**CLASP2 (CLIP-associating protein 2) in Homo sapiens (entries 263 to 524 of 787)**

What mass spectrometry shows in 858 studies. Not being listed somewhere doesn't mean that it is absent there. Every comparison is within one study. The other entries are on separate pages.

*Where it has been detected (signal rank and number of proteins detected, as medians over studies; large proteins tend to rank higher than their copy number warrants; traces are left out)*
* platelets	#1900 of 3500 (4 studies, 1000 to 2600)
* gastric cancer cell lines	#2700 of 7500 (1 study)
* articular chondrocytes	#2700 of 7200 (1 study)
* melanoma	#2700 of 7400 (2 studies, 2500 to 2900)
* H9 embryonic stem cells	#2100 of 4600 (1 study)
* Purkinje cells	#1800 of 3400 (1 study)
* A549-ACE2 cells	#2400 of 5700 (3 studies, 1000 to 3500)
* MKN45 cells	#1600 of 2400 (1 study)
* UPMM2 cells	#1700 of 3000 (1 study)
* HaCaT cells (Homo sapiens with Human alphaherpesvirus 1)	#2400 of 5800 (1 study)
* organotypic epidermis	#2600 of 6700 (1 study)
* MCF10A cells	#2700 of 7200 (5 studies, 980 to 3700)
* A549 cells	#2700 of 6900 (21 studies, middle half 1600 to 3000)
* EA.hy926 cells	#2800 of 7900 (2 studies, 2100 to 3600)
* RD cells	#2800 of 7700 (2 studies, 2000 to 3700)
* intermediate monocytes	#2100 of 4100 (1 study)
* LP-1 cells	#2900 of 8100 (1 study)
* LNCaP cells	#2500 of 6100 (6 studies, 2000 to 3600)
* THP-1 macrophages	#2300 of 5200 (6 studies, 510 to 3900)
* embryonic stem cells	#2800 of 7200 (5 studies, 750 to 3600)
* BT-20 cells	#2900 of 8100 (1 study)
* colorectal tumor	#2900 of 8000 (2 studies, 2400 to 3400)
* blood platelets	#2000 of 3700 (2 studies, 1700 to 2200)
* diffuse intrinsic pontine glioma cells	#1700 of 2600 (1 study)
* hCMEC/D3 cells	#2400 of 5500 (2 studies, 950 to 3900)
* PEER cells	#1900 of 3400 (1 study)
* RKO cells	#2600 of 6500 (6 studies, 2300 to 2900)
* dermal microvascular endothelial cells	#2700 of 6700 (2 studies)
* CCRF-CEM cells	#2000 of 3600 (1 study)
* MOLT-16 cells	#1900 of 3400 (1 study)
* Merkel cell carcinoma xenograft tumor (Homo sapiens with Mus musculus)	#3400 of 11000 (1 study)
* ARPE-19 cells	#2700 of 6600 (2 studies, 2100 to 3300)
* left atrium	#2400 of 5300 (1 study)
* AML cells	#2500 of 5800 (4 studies, 1400 to 4200)
* ventricular zone	#1700 of 2600 (1 study)
* SiHa cells (Homo sapiens with Human papillomavirus type 16)	#2100 of 3900 (1 study)
* C-28/I2 cells	#2100 of 3800 (1 study)
* LS1034 cells	#3000 of 7900 (1 study)
* LM3 cells	#2400 of 5300 (1 study)
* bone marrow mesenchymal stromal cells	#2500 of 5800 (1 study)
* neural progenitor cells	#2900 of 7300 (3 studies, 2600 to 3900)
* enteroids	#2700 of 6300 (1 study)
* foreskin fibroblasts	#2800 of 7200 (1 study)
* OECM-1 cells	#2700 of 6700 (1 study)
* iPSC-derived macrophages	#2800 of 7200 (2 studies, 2500 to 3200)
* SW480 and SW620 cells	#2000 of 3700 (1 study)
* mesenchymal stem cells	#2800 of 6900 (2 studies, 1800 to 3900)
* A549-ACE2 cells (Homo sapiens with Severe acute respiratory syndrome coronavirus 2)	#2600 of 5700 (3 studies, 920 to 3500)
* IMR-32 cells	#1900 of 3200 (1 study)
* ERα-CALUX cells	#2300 of 4700 (1 study)
* SCC13 cells	#2200 of 4400 (1 study)
* femoral artery	#2100 of 3600 (1 study)
* HCT-15 cells	#2500 of 5400 (1 study)
* iPSC-derived cardiomyocytes	#2700 of 6200 (3 studies, 2100 to 4200)
* NCI-H1975 cells	#3000 of 7900 (1 study)
* RPTEC/TERT1 cells	#2200 of 4000 (1 study)
* DLD-1 cells	#2800 of 6600 (5 studies, 2100 to 3700)
* colon organoids	#2500 of 5400 (2 studies, 2000 to 3100)
* bronchial epithelial cells (Homo sapiens with Severe acute respiratory syndrome coronavirus 2)	#2500 of 5400 (1 study)
* liver sinusoidal endothelial cells	#2900 of 6800 (1 study)
* liver	#2900 of 7000 (3 studies, 2700 to 2900)
* iPSC-derived astrocytes	#2900 of 6900 (3 studies, 2600 to 3400)
* MM.1S cells	#2700 of 5900 (7 studies, 360 to 3600)
* dermal lymphatic endothelial cells	#2400 of 4600 (1 study)
* transplanted colon organoids	#2900 of 6700 (1 study)
* SK-OV-3 cells	#2400 of 4800 (3 studies, 2400 to 3300)
* podocytes	#1900 of 2900 (1 study)
* spleen	#2000 of 3200 (1 study)
* pancreatic tumor	#3200 of 8200 (2 studies, 2700 to 3700)
* urothelial tumor cells	#2200 of 3700 (1 study)
* MV4-11 cells	#2900 of 6700 (5 studies, 1300 to 3400)
* KARPAS-45 cells	#2000 of 3400 (1 study)
* dermal fibroblasts	#2800 of 6200 (4 studies, 2800 to 5300)
* gingival fibroblasts (Homo sapiens with Human alphaherpesvirus 1)	#2600 of 5200 (1 study)
* BeWo b30 cells	#2100 of 3400 (1 study)
* OV81.2 cells	#3000 of 7200 (1 study)
* hESC-derived organoids	#3000 of 7200 (1 study)
* colon goblet cells	#2900 of 6800 (1 study)
* intestinal epithelial cell monolayers	#2600 of 5500 (1 study)
* anterior lens capsule	#2600 of 5500 (1 study)
* HT-1080 cells	#2800 of 6200 (4 studies, 2500 to 3100)
* SK-MEL-147 cells	#3200 of 8000 (1 study)
* bronchial epithelial cells	#2600 of 5500 (1 study)
* bronchial epithelial cells (Homo sapiens with Severe acute respiratory syndrome-related coronavirus)	#2600 of 5400 (1 study)
* OE33 cells	#2600 of 5500 (1 study)
* GAMG cells	#3000 of 7000 (2 studies)
* EGI-1 cells	#2700 of 5800 (1 study)
* T-REx-293 cells	#3000 of 7100 (2 studies, 2100 to 4000)
* peripheral blood leukemia cells	#2700 of 5600 (3 studies, 2400 to 2900)
* KMS-34 cells	#2500 of 4700 (1 study)
* QBI-293 cells	#3000 of 7000 (1 study)
* iPS cells	#2200 of 3800 (4 studies, 2000 to 3400)
* NBL-S cells	#2300 of 3900 (1 study)
* Ewing sarcoma cells	#3100 of 7300 (1 study)
* 22Rv1 cells	#2600 of 5200 (3 studies, 2300 to 4100)
* colon	#2400 of 4400 (4 studies, 1700 to 2800)
* blood neutrophils	#2400 of 4400 (2 studies, 2200 to 2700)
* SKOV3-IP1 cells	#2900 of 6300 (1 study)
* acute myeloid leukemia cells	#2400 of 4300 (1 study)
* 92-1 cells	#2000 of 2900 (1 study)
* A375 cells	#2900 of 6100 (11 studies, middle half 2300 to 3400)
* mammary epithelial and breast cancer cell lines	#2400 of 4300 (1 study)
* trophectoderm-like cells	#3400 of 8600 (1 study)
* lung tumor	#2500 of 4700 (1 study)
* MCF-7 cells	#3000 of 6600 (17 studies, middle half 2400 to 3300)
* SW1463 cells	#3400 of 8600 (1 study)
* imBMEP-A cells	#2200 of 3500 (1 study)
* NIH:OVCAR-3 cells	#2600 of 4900 (1 study)
* NCI-H2030 cells	#2800 of 5600 (2 studies, 2500 to 3100)
* frontal lobe	#2000 of 3000 (1 study)
* HaCaT cells	#3400 of 8400 (3 studies, 2600 to 4500)
* HPAC cells	#2900 of 6100 (1 study)
* intestinal organoid monolayers (Homo sapiens with microbial community)	#3000 of 6300 (1 study)
* LS174T cells	#2600 of 4700 (2 studies, 2400 to 2700)
* glioma stem cells	#2700 of 5300 (2 studies, 2400 to 3100)
* myotubes	#2600 of 4800 (1 study)
* hepatic stellate cells	#3000 of 6400 (1 study)
* P12-ICHIKAWA cells	#2200 of 3300 (1 study)
* MUTZ-3 cells	#2400 of 4200 (1 study)
* paraganglioma	#2200 of 3500 (1 study)
* Calu-3 cells (Homo sapiens with Severe acute respiratory syndrome coronavirus 2)	#3300 of 7400 (3 studies, 3100 to 3900)
* breast tumor	#2900 of 5800 (2 studies, 2100 to 3700)
* lung	#2400 of 4000 (4 studies, 1600 to 3100)
* brain endothelial cells	#3500 of 8500 (1 study)
* kidney organoids	#2500 of 4200 (1 study)
* peripheral blood leukocytes	#2400 of 4100 (1 study)
* Ishikawa cells	#2800 of 5400 (2 studies, 2000 to 3600)
* SK-N-SH cells (Homo sapiens with Japanese encephalitis virus)	#2200 of 3200 (1 study)
* N/TERT keratinocytes	#2600 of 4700 (1 study)
* SK-N-BE(2) cells (Homo sapiens with Human alphaherpesvirus 3)	#2900 of 5600 (1 study)
* ALL-SIL cells	#2200 of 3300 (1 study)
* T cells	#2600 of 4400 (5 studies, 1500 to 3600)
* endometrium	#2400 of 4000 (1 study)
* AMO-1 cells	#2800 of 5300 (1 study)
* Caco-2 cells (Homo sapiens with Severe acute respiratory syndrome coronavirus 2)	#2800 of 5200 (3 studies, 1500 to 3400)
* NLF cells	#2300 of 3600 (1 study)
* HPB-ALL cells	#2200 of 3200 (1 study)
* MFM223 and MDA-MB-231 cells	#3200 of 6900 (1 study)
* HepG2 cells	#3500 of 7800 (11 studies, middle half 3000 to 4100)
* RPMI-8226 cells	#3100 of 6200 (2 studies, 2700 to 3400)
* liver endothelial cells	#3600 of 8400 (1 study)
* low-density neutrophils	#2200 of 3200 (1 study)
* patient-derived glioblastoma cells	#2500 of 4100 (1 study)
* adrenal gland	#3300 of 6900 (2 studies)
* Panc-1 cells	#3200 of 6600 (5 studies, 1900 to 4400)
* bone marrow mesenchymal progenitor cells	#2300 of 3500 (1 study)
* lung endothelial cells	#3600 of 8500 (1 study)
* BLM cells	#3500 of 7700 (1 study)
* thoracic aorta	#3300 of 6800 (1 study)
* glioblastoma stem cells	#2300 of 3400 (1 study)
* HEK293 Flp-In cells	#3600 of 8400 (1 study)
* PNT1A cells	#2900 of 5300 (1 study)
* KM12SM cells	#3300 of 6700 (1 study)
* A1847 cells	#2600 of 4400 (1 study)
* KURAMOCHI cells	#2800 of 5100 (1 study)
* H441 cells	#3500 of 7700 (2 studies, 3000 to 4000)
* HUVEC	#3200 of 6500 (5 studies, 2700 to 4100)
* kidney endothelial cells	#3700 of 8500 (1 study)
* hematopoietic stem cells	#2400 of 3500 (1 study)
* tumor pericytes	#3000 of 5600 (1 study)
* pancreatic islets	#3300 of 6900 (1 study)
* aortic endothelial cells	#3700 of 8600 (1 study)
* peripheral blood AML blasts	#3000 of 5500 (1 study)
* SW48 cells	#2300 of 3400 (1 study)
* HCT116 cells	#3300 of 6700 (15 studies, middle half 2900 to 3700)
* leukemic stem/progenitor cells	#3600 of 7800 (1 study)
* keratinocytes	#2700 of 4400 (2 studies, 2600 to 2700)
* SW480 cells	#3500 of 7400 (6 studies, 2000 to 4700)
* HFFF-TERT fibroblasts (Homo sapiens with human cytomegalovirus)	#3100 of 5800 (1 study)
* CD8+ CAR-T cells	#3200 of 6400 (1 study)
* skin	#2700 of 4500 (2 studies, 2500 to 3000)
* iPSC-derived cardiomyocyte differentiation culture	#2700 of 4400 (1 study)
* brain microvascular endothelial cells	#2800 of 4900 (5 studies, 2300 to 4100)
* LGG275 astrocytoma cells	#3000 of 5300 (1 study)
* blood outgrowth endothelial cells	#3700 of 8300 (1 study)
* OVSAHO cells	#2900 of 5000 (1 study)
* low-grade serous ovarian carcinoma cell lines	#3000 of 5500 (1 study)
* iPSC-derived cardioids	#2800 of 4600 (1 study)
* fibroblasts (Homo sapiens with Human betaherpesvirus 5)	#3400 of 6900 (1 study)
* iPSC-derived endothelial cells	#3400 of 6700 (1 study)
* breast	#3300 of 6600 (2 studies, 2400 to 4200)
* cardiac endothelial cells	#3800 of 8400 (1 study)
* DU145 cells	#3300 of 6200 (2 studies, 3200 to 3300)
* head and neck squamous cell carcinoma tumor	#4000 of 9200 (1 study)
* naive T cells	#3000 of 5400 (1 study)
* CD4+ T cells	#3600 of 7700 (2 studies, 3200 to 4100)
* testis	#3100 of 5700 (1 study)
* synovial fibroblasts	#3200 of 6000 (1 study)
* lung microvascular endothelial cells	#2800 of 4600 (1 study)
* memory T cells	#3100 of 5500 (1 study)
* pluripotent stem cells	#3200 of 5600 (1 study)
* NCI-H660 cells	#4100 of 9500 (1 study)
* JHOC-5 cells	#3500 of 6900 (2 studies, 3100 to 3900)
* OVCAR-3 cells	#3900 of 8700 (2 studies)
* KM12C cells	#3500 of 6800 (1 study)
* carotid atherosclerotic plaque	#2800 of 4400 (1 study)
* Calu-3 cells	#3600 of 7400 (2 studies, 3400 to 3900)
* iPSC-derived cardiac cells	#3500 of 6800 (1 study)
* SK-N-SH cells (Homo sapiens with Severe acute respiratory syndrome coronavirus 2)	#2900 of 4600 (1 study)
* ES-2 cells	#3000 of 4800 (1 study)
* valve interstitial cells	#3700 of 7600 (1 study)
* monocyte-derived mature dendritic cells (Homo sapiens with Human alphaherpesvirus 2)	#2700 of 3800 (1 study)
* monocyte-derived mature dendritic cells (Homo sapiens with Human alphaherpesvirus 1)	#2700 of 3900 (1 study)
* prostate cancer cells	#4200 of 9600 (1 study)
* AGS cells	#3500 of 6400 (2 studies, 3400 to 3500)
* esophagus	#3400 of 6000 (1 study)
* endothelial cells	#2900 of 4300 (1 study)
* RH36 cells	#2800 of 4300 (1 study)
* urinary bladder	#3000 of 4600 (1 study)
* exocrine pancreas	#3600 of 6700 (1 study)
* TT cells	#4000 of 8100 (1 study)
* HSMM-C3 cells	#2800 of 4100 (1 study)
* CD4+CCR6+ T cells	#3100 of 5000 (1 study)
* UM-UC-3 cells	#3200 of 5200 (1 study)
* microglia	#3800 of 7200 (1 study)
* AC16 cells (Homo sapiens with Severe acute respiratory syndrome coronavirus 2)	#2900 of 4400 (1 study)
* myocardium	#3500 of 6000 (1 study)
* AML blasts	#3400 of 5800 (2 studies, 3000 to 3900)
* RCC4 cells	#3600 of 6300 (1 study)
* HBEC3-KT cells	#3100 of 4600 (1 study)
* iPSC-derived midbrain progenitor cells	#3700 of 6700 (1 study)
* nasal epithelium ALI culture (Homo sapiens with Severe acute respiratory syndrome coronavirus 2)	#3000 of 4300 (1 study)
* HPNE cells	#3200 of 4900 (1 study)
* induced hepatocytes	#3500 of 5900 (1 study)
* proximal tubular epithelial cells	#3600 of 6400 (1 study)
* Burkitt lymphoma tumor	#3200 of 4900 (1 study)
* kidney	#3100 of 4500 (3 studies, 2200 to 3400)
* mobilized peripheral blood CD34+ cells	#4200 of 8300 (1 study)
* pancreas	#3600 of 6300 (2 studies, 3200 to 4000)
* iPSC-derived myoblasts	#3500 of 5700 (1 study)
* synovial membrane	#3900 of 7000 (1 study)
* HT-29 cells	#4300 of 8300 (4 studies, 3500 to 5200)
* VL-17A cells	#3700 of 6100 (1 study)
* BT-474 cells	#3600 of 5800 (4 studies, 1400 to 4300)
* skin fibroblasts	#3600 of 5700 (3 studies, 2100 to 6200)
* CaOV3 cells	#3400 of 5000 (1 study)
* A549-ACE2 cells (Homo sapiens with Severe acute respiratory syndrome-related coronavirus)	#3600 of 5700 (1 study)
* liver metastasis	#4000 of 7000 (1 study)
* SU.86.86 cells	#4200 of 7900 (1 study)
* AC16 cells	#3800 of 6500 (2 studies, 3600 to 4100)
* COR-L24 cells	#4400 of 8500 (1 study)
* tonsil	#3400 of 5000 (1 study)
* granulosa cells	#3500 of 5200 (2 studies, 2900 to 4000)
* A431 cells	#4300 of 7900 (1 study)
* HFF-1 cells	#4100 of 7200 (2 studies, 3200 to 5000)
* PEO1 cells	#3900 of 6300 (1 study)
* NCI-H292 cells	#3800 of 6000 (1 study)
* interventricular septum	#3600 of 5400 (1 study)
* HMC3 cells	#4500 of 8200 (1 study)
* colon cancer cells	#3900 of 6100 (1 study)
* A375R cells	#3700 of 5600 (1 study)
* umbilical vein endothelial cells	#3800 of 5900 (3 studies, 3000 to 4200)
* liver spheroids	#3900 of 5900 (1 study)
* patient-derived tumoroids	#4100 of 6600 (1 study)
* ovarian tumor	#4500 of 7300 (3 studies, 3100 to 4500)
* prostate cancer organoids	#4400 of 7100 (1 study)
* skin tumor	#4200 of 6500 (1 study)
* DAOY cells	#4400 of 7000 (1 study)
* KYSE-270 cells	#4900 of 8300 (1 study)
* pericytes (Homo sapiens with Severe acute respiratory syndrome coronavirus 2)	#4400 of 6500 (1 study)
* skin organoid epidermis	#4600 of 7100 (1 study)
* pericytes (Homo sapiens with Human immunodeficiency virus 1 with Severe acute respiratory syndrome coronavirus 2)	#4400 of 6500 (1 study)